**RPS26A (Small ribosomal subunit protein eS26y), Arabidopsis thaliana**

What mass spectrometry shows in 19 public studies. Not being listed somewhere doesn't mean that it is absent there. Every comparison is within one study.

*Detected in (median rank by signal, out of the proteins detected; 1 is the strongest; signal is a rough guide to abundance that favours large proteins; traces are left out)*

  whole plant; no. 500 of 7300 (2 studies, 360 to 640)
  seed; no. 900 of 7800 (1 study)
  seedling; no. 880 of 5400 (6 studies, 190 to 3000)
  shoot; no. 990 of 5300 (2 studies, 410 to 1600)
  root; no. 2200 of 7100 (4 studies, 620 to 4100)
  rosette; no. 1900 of 4600 (2 studies, 1500 to 2200)

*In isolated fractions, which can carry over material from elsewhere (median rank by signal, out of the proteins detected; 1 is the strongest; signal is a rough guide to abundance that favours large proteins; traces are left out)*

  leaf, cell wall; no. 580 of 2300 (1 study)

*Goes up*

  nitrogen starvation vs control with nitrogen, in atg5 knockout [Arabidopsis thaliana plants]: 4.2x (n=4)

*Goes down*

  150 mM NaCl for 2 days vs untreated, in Col-0 [seedlings of Arabidopsis thaliana Col-0]: 1.9x (n=3)

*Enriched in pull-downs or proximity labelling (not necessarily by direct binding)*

  UV crosslinked vs non-crosslinked oligo(dT) capture [oligo(dT) RNA interactome capture pull-downs from leaves of mature Arabidopsis thaliana Col-0 plants]: 25x (n=4)
  YFP-RH3 pull-down vs untransformed control, Pst DC3000 hrcC- inoculated [anti-GFP pull-downs from leaves of adult Arabidopsis thaliana plants inoculated with Pseudomonas syringae pv. tomato DC3000 hrcC-]: 4.2x (n=3)
  YFP-RH3 pull-down vs untransformed control, Pst DC3000 (HopZ1a) inoculated [anti-GFP pull-downs from leaves of adult Arabidopsis thaliana plants inoculated with Pseudomonas syringae pv. tomato DC3000 (HopZ1a)]: 3.9x (n=3)